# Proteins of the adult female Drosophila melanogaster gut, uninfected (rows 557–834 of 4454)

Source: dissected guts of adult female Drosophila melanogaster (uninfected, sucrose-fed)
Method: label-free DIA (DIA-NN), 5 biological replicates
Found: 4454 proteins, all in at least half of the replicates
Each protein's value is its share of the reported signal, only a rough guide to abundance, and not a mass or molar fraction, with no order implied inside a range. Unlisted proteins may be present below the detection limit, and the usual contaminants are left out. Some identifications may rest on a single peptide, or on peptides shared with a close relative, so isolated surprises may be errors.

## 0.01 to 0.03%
Abcd1 (ATP-binding cassette sub-family D member 1) [Q7JUN3]; Acox57D-d (Acyl-coenzyme A oxidase) [Q9W2G8]; Adss (Adenylosuccinate synthetase) [Q9Y0Y2]; AlaRS (Alanine--tRNA ligase, cytoplasmic) [Q9VLM8]; alpha-Spec (Spectrin alpha chain) [P13395]; alphaCOP (Coatomer subunit alpha) [Q9W0B8]; Ank2 (Ankyrin 2, isoform U) [M9MRX4]; anon-37B-2 (Calcium load-activated calcium channel) [Q9VJ11]; anon-WO0118547.268 (Uncharacterized protein, isoform C) [A0A0S0WGR0]; AP-2sigma (AP complex subunit sigma) [Q9VDC3]; ApepP (Xaa-Pro aminopeptidase ApepP) [Q9VJG0]; Apt1 (Palmitoyl-protein hydrolase) [M9PEW1]; Ar3 (BcDNA.GH10614) [Q9Y112]; Aralar (Electrogenic aspartate/glutamate antiporter Aralar, mitochondrial) [Q9VA73]; Arc42 (Short-chain specific acyl-CoA dehydrogenase, mitochondrial) [Q9VDT1]; Arp1 (Actin-related protein 1) [P45889]; AsnRS (Asparagine--tRNA ligase) [Q9V434]; AspRS (Aspartate--tRNA ligase, cytoplasmic) [Q7K0E6]; ATPsynCF6 (ATP synthase-coupling factor 6, mitochondrial) [Q24407]; bai (Transmembrane emp24 domain-containing protein bai) [Q8SXY6]; BcDNA:GH18955 (GH18955p) [Q9W310]; BcDNA:RH09070 (RH09070p) [Q9W4U2]; BEST:CK00496 (Uncharacterized protein, isoform A) [Q9VRP2]; betaCOP (Coatomer subunit beta) [P45437].
betaTub56D (Tubulin beta-1 chain) [Q24560]; bgm (Very long-chain-fatty-acid--CoA ligase bubblegum) [Q9V3S9]; bic (Transcription factor BTF3) [Q7KM15]; bonsai (Small ribosomal subunit protein uS15m) [Q8WTC1]; bt (Bent, isoform F) [D1YSG0]; c(3)G (Crossover suppressor on 3 of Gowen) [Q9VF37]; CaMKII (Calcium/calmodulin-dependent protein kinase type II alpha chain) [Q00168]; cathD (Cathepsin D) [Q7K485]; CCT1 (T-complex protein 1 subunit alpha) [P12613]; CCT2 (T-complex protein 1 subunit beta) [Q9W392]; CCT6 (Chaperonin containing TCP1 subunit 6) [Q9VXQ5]; CG11740 (RE08932p) [Q9VHQ4]; CG12562 (Aldose 1-epimerase) [Q9VP02]; CG1354 (Obg-like ATPase 1) [Q8SWU7]; CG13665 (CHK domain-containing protein) [Q8IMT4]; CG17338 (Multidrug resistance protein 5, isoform E) [A0A0B4KGI0]; CG17633 (Zinc carboxypeptidase A 1) [Q9VL86]; CG17896 (Probable methylmalonate-semialdehyde/malonate-semialdehyde dehydrogenase [acylating], mitochondrial) [Q7KW39]; CG1961 (apyrase) [Q9VZ32]; CG31367 (Uncharacterized protein, isoform C) [A0A0B4KFB8]; CG32795 (Transmembrane protein 120 homolog) [Q9U1M2]; CG45076 (Uncharacterized protein CG45076) [C0HK92]; CG7194 (Cyclic GMP-AMP synthase-like protein) [Q9VSH0]; CG8635 (Zinc finger CCCH domain-containing protein 15 homolog) [Q7JWR9].
CG9132 (NECAP-like protein CG9132) [Q9VXB0]; CG9332 (Glyoxylate reductase/hydroxypyruvate reductase) [Q8INU6]; Chc (Clathrin heavy chain) [P29742]; Clic (Chloride intracellular channel Clic) [Q9VY78]; Cndp2 (Carnosine dipeptidase 2, isoform A) [Q8MT58]; coro (Coronin) [A0A0B4KEJ7]; COX5B (Cytochrome c oxidase subunit 5B, isoform A) [Q9VMB9]; cpb (F-actin-capping protein subunit beta) [P48603]; Cpr (NADPH--cytochrome P450 reductase) [Q27597]; CPT2 (Carnitine palmitoyltransferase 2) [Q9VZW7]; CREG (Cellular repressor of E1A-stimulated genes, isoform A) [Q9VEK7]; CT16355 (RE59088p) [Q9VKX6]; CT33083 (IP11925p) [Q9VBT8]; CtBP (C-terminal-binding protein) [O46036]; ctp (Dynein light chain 1, cytoplasmic) [Q24117]; Cyp4d1 (Cytochrome P450 4d1) [P33269]; Cyp6g1 (Cytochrome P450 6g1) [Q9V674]; Cyp9b2 (Cytochrome P450 9b2) [Q9V4I1]; D1 (Chromosomal protein D1) [P22058]; Dad1 (Dolichyl-diphosphooligosaccharide--protein glycosyltransferase subunit DAD1) [Q9VLM5]; deltaCOP (Coatomer subunit delta) [Q9W555]; Desat1 (Desaturase 1, isoform A) [Q7K4Y0]; Dic1 (BcDNA.GH02431) [Q9Y166]; Dmel\CG11200 (Carbonyl reductase, isoform A) [Q7K0F7].
Dmel\CG1213 (GH17672p) [Q7JVN6]; Dmel\CG12171 (RE01652p) [Q9VNF3]; Dmel\CG13284 (RE48687p) [Q8IGQ3]; Dmel\CG1371 (Nodal modulator 3) [A1Z843]; Dmel\CG15211 (RE01453p) [Q9VZ71]; Dmel\CG16965 (MIP16835p1) [Q9VKD9]; Dmel\CG17109 (N-acyl-aliphatic-L-amino acid amidohydrolase) [Q9VCR0]; Dmel\CG17593 (PAT complex subunit CCDC47) [Q9VQR9]; Dmel\CG1902 (SD04017p) [Q7K1M4]; Dmel\CG2004 (LD10016p) [Q9W3C3]; Dmel\CG31087 (Uncharacterized protein, isoform A) [Q9VBS6]; Dmel\CG31974 (Uncharacterized protein, isoform D) [M9PDQ9]; Dmel\CG3706 (EG:BACR7A4.20 protein) [Q9V3E0]; Dmel\CG3734 (RE36938p) [Q8SXS7]; Dmel\CG3984 (Uncharacterized protein) [Q9VFD0]; Dmel\CG4115 (LD12305p) [Q9VGA3]; Dmel\CG42376 (GH09380p1) [B7Z107]; Dmel\CG5044 (3-hydroxyisobutyryl-CoA hydrolase, mitochondrial) [Q86BP1]; Dmel\CG5107 (GH01257p) [Q9VBQ4]; Dmel\CG5355 (Prolyl endopeptidase) [Q9VKW5]; Dmel\CG5554 (Thioredoxin-related transmembrane protein 1) [A0A0B4LHC9]; Dmel\CG5767 (DUF725 domain-containing protein) [A1ZB21]; Dmel\CG6180 (GH25425p) [Q9VK60]; Dmel\CG7966 (Methanethiol oxidase) [Q9VFZ4].
Dmel\CG8560 (GH20109p) [Q961J8]; Dmel\CG9330 (ATP-binding cassette sub-family F member 3) [Q9VW13]; Dmel\CG9331 (Glyoxylate reductase/hydroxypyruvate reductase) [Q8SZU0]; Dmel\CG9391 (Inositol-1-monophosphatase) [Q7KTW5]; Dmel\CG9498 (FI04444p) [Q9VMF0]; dMEMO (Protein MEMO1) [Q9VG04]; DppIII (Dipeptidyl peptidase 3) [Q9VHR8]; dSpb1 (Putative rRNA methyltransferase) [Q9VXK5]; eEF1beta (Probable elongation factor 1-beta) [O96827]; eEF1delta (Probable elongation factor 1-delta) [Q9VL18]; EG:22E5.5 (SD06560p) [Q960D4]; Eglp4 (Entomoglyceroporin 4, isoform F) [A0A0B4KFZ1]; eIF1A (Eukaryotic translation initiation factor 4C) [Q9VEA1]; eIF2gamma (Eukaryotic translation initiation factor 2 subunit 3) [Q24208]; eIF3d1 (Eukaryotic translation initiation factor 3 subunit D-1) [Q9VCK0]; eIF3g1 (Eukaryotic translation initiation factor 3 subunit G-1) [Q9W4X7]; eIF3h (Eukaryotic translation initiation factor 3 subunit H) [Q9U9Q4]; eIF3j (Eukaryotic translation initiation factor 3 subunit J) [Q7K550]; eIF4G1 (Eukaryotic translation initiation factor 4G1, isoform B) [A8DZ29]; Ent2 (Equilibrative nucleoside transporter 2, isoform A) [Q9VMB6]; eRF3 (Eukaryotic translation release factor 3, isoform A) [Q9VK85]; ergic53 (Ergic53, isoform A) [Q9V3A8]; Fdh (Alcohol dehydrogenase class-3) [P46415]; Fdx1 (Adrenodoxin-like protein 1, mitochondrial) [P37193].
Fkbp12 (Peptidyl-prolyl cis-trans isomerase Fkbp12) [P48375]; flr (Actin-interacting protein 1) [Q9VU68]; Fum1 (Fumarate hydratase) [Q9W3X6]; Fundc1 (RE45833p) [Q9VL16]; Gabat ((S)-3-amino-2-methylpropionate transaminase) [Q9VW68]; Galk (GH11113p) [Q95U34]; Galphao/Galphai/Galphas (G protein alpha o subunit) [P16378]; gammaCOP (Coatomer subunit gamma) [Q8I0G5]; Gar1 (H/ACA ribonucleoprotein complex subunit 1) [Q7KVQ0]; Gbeta13F (Guanine nucleotide-binding protein subunit beta-1) [P26308]; Gip (Putative hydroxypyruvate isomerase) [P36951]; glob1 (GEO09476p1) [Q9VF15]; GluProRS (Bifunctional glutamate/proline--tRNA ligase) [P28668]; Glyp (Glycogen phosphorylase) [Q9XTL9]; GRP170 (EG:25E8.1 protein) [O46067]; GS (Glutamate synthase (NADH)) [M9NFH8]; GstD9 (Glutathione S transferase D9, isoform A) [Q9VGA0]; GstE7 (Glutathione S transferase E7) [A1ZB72]; Had1 (Beta hydroxy acid dehydrogenase 1, isoform A) [Q9VXI1]; Hel25E (ATP-dependent RNA helicase WM6) [Q27268]; Idgf6 (Imaginal disk growth factor 6) [Q23997]; Idh3b (Isocitric dehydrogenase subunit beta) [Q9VD58]; Imp (IGF-II mRNA-binding protein, isoform L) [M9NF14]; Indy (Protein I'm not dead yet) [Q9VVT2].
Inx2 (Innexin inx2) [Q9V427]; jar (Myosin heavy chain 95F) [Q01989]; Jon25Bii (Jonah 25Bii, isoform A) [Q9VMX8]; Jon65Ai (Jonah 65Aii) [Q9VRS8]; Kap-alpha3 (Importin subunit alpha) [Q9V455]; Kdsr (3-dehydrosphinganine reductase) [Q9VBU5]; kra (Protein krasavietz) [Q9VNE2]; kst (Karst, isoform E) [A8JNJ6]; Kyat (FI04487p) [Q8SXC2]; l(3)73Ah (Lethal (3) 73Ah, isoform A) [Q9VV77]; La (La protein homolog) [P40796]; LamC (Lamin-C) [Q03427]; LanA (Laminin subunit alpha) [Q00174]; LD24471 (LD24471p) [O77477]; Lpin (Phosphatidate phosphatase) [Q8SXP0]; LysRS (Lysine--tRNA ligase) [Q9W327]; mAcon2 (Aconitate hydratase, mitochondrial) [Q8T4D6]; Mal-A4 (Alpha-glucosidase) [A1Z7E8]; mbf1 (Multiprotein bridging factor 1, isoform E) [M9PFR6]; Mdr50 (ABC-type xenobiotic transporter) [Q5BI62]; mEFTu1 (Elongation factor Tu) [A1Z9E3]; meigo (Solute carrier family 35 member B1 homolog) [Q9VDD7]; Mf (Mf5 protein) [Q9VFC7]; Mipp1 (Multiple inositol polyphosphate phosphatase 1) [Q9VV72].
Mlp84B (Muscle LIM protein Mlp84B) [Q24400]; mod (DNA-binding protein modulo) [P13469]; MRP (Multidrug-Resistance like protein 1, isoform I) [Q7KTC0]; mRpL51 (Large ribosomal subunit protein mL51) [Q9VLJ9]; mRpS18A (Large ribosomal subunit protein mL66) [Q9VHQ0]; msk (D-Importin 7/RanBP7) [Q9VSD6]; Msp300 (Muscle-specific protein 300 kDa) [M9MRD1]; mt:CoI (Cytochrome c oxidase subunit 1) [P00399]; mt:ND3 (NADH-ubiquinone oxidoreductase chain 3) [P18930]; Myo31DF (Unconventional myosin ID) [Q23978]; mys (Integrin beta-PS) [P11584]; ND-13B (NADH dehydrogenase (Ubiquinone) 13 kDa B subunit) [Q9VTB4]; ND-18 (NADH dehydrogenase [ubiquinone] iron-sulfur protein 4, mitochondrial) [Q9VWI0]; ND-20 (Probable NADH dehydrogenase [ubiquinone] iron-sulfur protein 7, mitochondrial) [Q9VXK7]; ND-75 (NADH-ubiquinone oxidoreductase 75 kDa subunit, mitochondrial) [Q94511]; ND-B14.7 (NADH dehydrogenase [ubiquinone] 1 alpha subcomplex subunit 11) [Q7JYH3]; ND-PDSW (NADH dehydrogenase [ubiquinone] 1 beta subcomplex subunit 10) [Q9VQR2]; Neurochondrin (Neurochondrin homolog) [Q9VI25]; Nop60B (H/ACA ribonucleoprotein complex subunit 4) [O44081]; Nopp140 (Nopp140, isoform E) [M9PFZ1]; Nurf-38 (Inorganic pyrophosphatase) [O77460]; Oatp33Ea (Solute carrier organic anion transporter family member) [Q9VK84]; Oatp33Eb (Organic anion transporting polypeptide 33Eb) [Q9VK82]; Opa1 (Dynamin-like 120 kDa protein, mitochondrial) [A1Z9N0].
OstDelta (Dolichyl-diphosphooligosaccharide--protein glycosyltransferase subunit 2) [Q7K110]; Ostgamma (GH11935p) [Q8SY53]; P32 (CG6459 protein) [Q7JXC4]; pAbp (Polyadenylate-binding protein) [P21187]; Pdhb (Pyruvate dehydrogenase E1 component subunit beta, mitochondrial) [Q7K5K3]; Pep (Zinc finger protein on ecdysone puffs) [P41073]; Pex11ab (Peroxin 11) [Q7JZE1]; Pex16 (Peroxisomal membrane protein PEX16) [Q9VPB9]; Pgk (Phosphoglycerate kinase) [Q01604]; Pglym78 (Phosphoglycerate mutase) [Q9VAN7]; Phb1 (Prohibitin 1) [P24156]; PIP4K (Phosphatidylinositol 5-phosphate 4-kinase, isoform A) [Q8SXX1]; Pld3 (GM01519p) [Q9VIF2]; PMCA (Calcium-transporting ATPase) [Q59DP9]; pnut (Protein peanut) [P40797]; Prosalpha1 (Proteasome subunit alpha type-6) [Q9XZJ4]; Prosalpha4 (Proteasome subunit alpha type-7-1) [P22769]; Prx4 (thioredoxin-dependent peroxiredoxin) [Q9V3Q4]; ps (RNA-binding protein Pasilla) [A0A0B4KGY6]; Psa (Puromycin-sensitive aminopeptidase) [Q8IRH1]; Q9VKZ7_DROME (Nicalin) [Q9VKZ7]; QIL1 (MICOS complex subunit MIC13 homolog QIL1) [Q9VVH3]; Rab2 (Ras-related protein Rab-2) [O18333]; Rab6 (Ras-related protein Rab6) [O18334].
Rab7 (Ras-related protein Rab7) [O76742]; Rac1/Rac2 (Ras-related protein Rac1) [P40792]; Rbp1 (RNA-binding protein 1) [Q02427]; Ref1 (LD24793p) [Q9V3E7]; regucalcin (Regucalcin, isoform D) [Q76NR6]; RhoL (Ras-like GTP-binding protein RhoL) [Q24192]; Rm62/bel (ATP-dependent RNA helicase p62) [P19109]; Rpi (Ribose-5-phosphate isomerase) [Q8MLS2]; RpL40 (Ubiquitin-ribosomal protein eL40 fusion protein) [P18101]; RpLP0-like (Ribosome assembly factor mrt4) [Q7K1Q7]; Rpn10 (26S proteasome non-ATPase regulatory subunit 4) [P55035]; Rpn2 (26S proteasome non-ATPase regulatory subunit 1) [Q9V3P6]; Rpn3 (Probable 26S proteasome non-ATPase regulatory subunit 3) [P25161]; Rpn5 (GH11341p) [Q9V3Z4]; Rpn7 (26S proteasome non-ATPase regulatory subunit 6) [Q9V3G7]; RpS12 (Small ribosomal subunit protein eS12) [P80455]; Rpt4 (Regulatory particle triple-A ATPase 4) [Q9W414]; Sc2 (Very-long-chain enoyl-CoA reductase) [Q9VZL3]; scb (Integrin alpha-PS3) [O44386]; ScsbetaG (Succinate--CoA ligase) [Q9V470]; Sec13 (Protein SEC13 homolog) [Q9V3J4]; Sec63 (RE14391p) [Q9VS57]; SerRS (Serine--tRNA ligase) [Q9VQL1]; Shmt (Serine hydroxymethyltransferase) [Q9W457].
shrb (Charged multivesicular body protein 4) [Q8T0Q4]; SmD2 (Probable small nuclear ribonucleoprotein Sm D2) [Q9VI10]; SmD3 (Small nuclear ribonucleoprotein Sm D3) [O44437]; Sodh-1 (Sorbitol dehydrogenase) [O96299]; Spase22-23 (Signal peptidase complex subunit 3) [Q9VCA9]; Spn55B (SD11922p) [Q7JV69]; Spp (SD07518p) [Q9VPQ7]; sqd (RNA-binding protein squid) [Q08473]; Sqor (Sulfide:quinone oxidoreductase, mitochondrial) [Q9VZF6]; Srp68 (Signal recognition particle subunit SRP68) [Q9VSS2]; SrpRalpha (Signal recognition particle receptor subunit alpha homolog) [Q9U5L1]; Ssb-c31a (RNA polymerase II transcriptional coactivator) [Q9VLR5]; ste24a (CAAX prenyl protease) [Q7K172]; Stt3A (Dolichyl-diphosphooligosaccharide--protein glycotransferase) [Q9VRE0]; Stt3B (Dolichyl-diphosphooligosaccharide--protein glycotransferase) [Q9XZ53]; Su(P) (Prostaglandin E synthase 2) [Q9V420]; su(r) (Dihydropyrimidine dehydrogenase) [Q9W374]; Synd (Syndapin, isoform C) [A0A0B4KH28]; Tctp (Translationally-controlled tumor protein homolog) [Q9VGS2]; TER94 (Transitional endoplasmic reticulum ATPase TER94) [Q7KN62]; TFAM (Mitochondrial transcription factor A, isoform B) [Q86BR8]; Tpi (Triosephosphate isomerase) [P29613]; TpnC47D/TpnC73F (Troponin C, isoform 2) [P47948]; TppII (Tripeptidyl-peptidase 2) [Q9V6K1].
Trp1 (Translocation protein SEC62) [Q9VL49]; Tsf1 (Transferrin) [Q9VWV6]; Tsp42Ef (Tetraspanin) [Q7K010]; Ugt37A2 (UDP-glycosyltransferase family 37 member A2) [Q9VG30]; Ugt37A3 (UDP-glycosyltransferase family 37 member A3) [Q9VG29]; UQCR-14 (Cytochrome b-c1 complex subunit 7) [Q9VXI6]; UQCR-6.4 (GEO11443p1) [Q500Y7]; VhaAC45 (V-type proton ATPase subunit S1) [Q7JR49]; VhaM9.7-b (V-type proton ATPase subunit) [Q9VP18]; Vinc (Vinculin) [O46037]; Vps4 (Vesicle-fusing ATPase) [Q9Y162]; whd (Carnitine O-palmitoyltransferase) [Q9V3K9]; wrd (Well-rounded, isoform B) [Q8IN89]; YME1L (ATP-dependent zinc metalloprotease YME1L) [F3YDF1].